## NCU09708 (PDCD2 C terminal domain-containing protein), Neurospora crassa [Q7S2R8]

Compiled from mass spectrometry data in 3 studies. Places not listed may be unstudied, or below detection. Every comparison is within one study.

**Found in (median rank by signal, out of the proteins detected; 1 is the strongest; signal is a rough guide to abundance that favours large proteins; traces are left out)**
- cultured cells: no. 1900 of 3200 (2 studies, 1700 to 2200)
- mycelium: no. 2200 of 3600 (1 study)
- conidia: no. 2300 of 3600 (1 study)